## Serine/threonine-protein phosphatase 4 regulatory subunit 4 (Ppp4r4), Mus musculus

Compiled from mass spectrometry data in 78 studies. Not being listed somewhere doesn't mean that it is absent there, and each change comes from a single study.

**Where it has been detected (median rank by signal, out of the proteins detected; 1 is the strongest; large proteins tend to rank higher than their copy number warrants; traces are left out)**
- pancreatic islets: #1500 of 8400 (3 studies, 1100 to 2100)
- thalamus: #1900 of 8800 (1 study)
- fetal liver HSPCs: #1600 of 3800 (1 study)
- spermatocytes: #2600 of 7000 (1 study)
- nucleus accumbens: #2400 of 5400 (1 study)
- round spermatids: #2700 of 6100 (2 studies, 2100 to 3400)
- nucleus pulposus: #2300 of 4300 (1 study)
- hippocampus: #2800 of 6000 (17 studies, middle half 2200 to 3300)
- kidney: #3400 of 8600 (2 studies, 1300 to 5500)
- striatum: #2900 of 5700 (7 studies, 1700 to 3700)
- midbrain: #2900 of 5100 (1 study)
- cerebral cortex: #3400 of 6800 (5 studies, 2800 to 4600)
- CD8+ T cells: #3700 of 7900 (1 study)
- brain: #3500 of 6700 (17 studies, middle half 2800 to 4100)
- hypothalamus: #3500 of 6700 (4 studies, 2100 to 4200)
- cerebellum: #3500 of 6600 (5 studies, 2700 to 4200)
- hippocampal neurons: #3900 of 8000 (1 study)
- spermatogonia: #3800 of 7300 (1 study)
- prefrontal cortex: #3700 of 6300 (2 studies, 3500 to 3900)
- immortalized bone marrow-derived macrophages: #3400 of 5100 (1 study)
- cortex: #4000 of 6700 (1 study)
- MIN6 cells: #5600 of 8300 (1 study)

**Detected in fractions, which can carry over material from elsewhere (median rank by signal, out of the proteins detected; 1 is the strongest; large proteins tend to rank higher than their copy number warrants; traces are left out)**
- liver, membranes: #730 of 3500 (1 study)

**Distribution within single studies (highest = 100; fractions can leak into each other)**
- brain 100, liver 32, kidney 27
- brain 100, liver 36, kidney 34

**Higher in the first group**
- brain of C57BL/6J mice | 4 weeks vs 1 week of age | 2.7-fold (n=9)
- mouse embryonic stem cells (E14TG2a) differentiated towards epiblast-like cells | 72 h of epiblast-like cell induction vs untreated | quantified only in 72 h (n=4)
- mouse embryonic stem cell-derived gastruloids | 96 h vs 0 h | quantified only in 96 h (n=3)
- mouse MIN6 pancreatic beta-cells | Tmed6 knockdown vs control | 1.7-fold (n=4)
- sciatic nerve of C57BL/6J mice | 14-week-old vs 4-week-old females | 1.5-fold (n=3)
- sorted male germ cells from mouse testis | zygotene vs leptotene spermatocytes | 1.6-fold (n=3)
- testes of adult mice | Mov10l1 conditional knockout vs littermate control | 3-fold (n=5)

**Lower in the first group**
- mouse embryonic fibroblasts with wild-type eIF2α (S/S) | 200 nM halofuginone (5 h) vs untreated, in eIF2α S/S cells | 2.5-fold (n=2)
- mouse embryonic stem cell-derived gastruloids | 120 h vs 0 h | quantified only in 0 h (n=3)
- pancreas of mice | cerulein-induced acute pancreatitis vs sham | 1.7-fold (n=6)
- sorted male germ cells from mouse testis | early pachytene vs zygotene spermatocytes | 1.7-fold (n=3)

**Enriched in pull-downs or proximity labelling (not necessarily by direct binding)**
- biotinylated proteins captured from hippocampal CA1 pyramidal neurons of mice | Homer1 intrabody-TurboID vs control TurboID | 3.6-fold (n=4)

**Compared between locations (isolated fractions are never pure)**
- Mus musculus | dorsal spinal cord vs dorsal root ganglia | 2.2-fold higher (n=6)
- Mus musculus | kidney vs brain | 3.7-fold lower (n=2)
- Mus musculus | kidney vs brain | 3-fold lower (n=2)
- Mus musculus | liver vs brain | 3.2-fold lower (n=2)
- Mus musculus | liver vs brain | 2.8-fold lower (n=2)

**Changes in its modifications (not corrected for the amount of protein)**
- S744 phosphorylation (Q8C0Y0): hippocampus of 4-week-old mice | TrkC D240A;D242A knock-in vs wild type | 1.4-fold higher (n=4)
- S777 phosphorylation (Q8C0Y0): mouse embryonic stem cells (E14TG2a) differentiated towards epiblast-like cells | 72 h of epiblast-like cell induction vs untreated | 19-fold higher (n=4)